**Pseudomonas aeruginosa PA4968 (Esterase)**

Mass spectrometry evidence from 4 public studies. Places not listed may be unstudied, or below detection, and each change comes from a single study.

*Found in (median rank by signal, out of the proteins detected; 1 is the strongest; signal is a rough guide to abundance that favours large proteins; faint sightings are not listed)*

* cultured cells: #2100 of 3600 (4 studies, 2000 to 2200)
* cultured cells (Pseudomonas aeruginosa with Pseudomonas phage phiKZ): #2200 of 3300 (1 study)

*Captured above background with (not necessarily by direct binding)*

* 20 µM D3 probe enrichment vs DMSO [streptavidin enrichments of D3 probe-labelled proteins from Pseudomonas aeruginosa PAO1 cells]: 22× (n=4)
* 50 µM D3 probe enrichment vs DMSO [streptavidin enrichments of D3 probe-labelled proteins from Pseudomonas aeruginosa PAO1 cells]: 22× (n=4)
* 100 µM D3 probe enrichment vs DMSO [streptavidin enrichments of D3 probe-labelled proteins from Pseudomonas aeruginosa PAO1 cells]: 19× (n=4)
* 10 µM D3 probe enrichment vs DMSO [streptavidin enrichments of D3 probe-labelled proteins from Pseudomonas aeruginosa PAO1 cells]: 8.7× (n=4)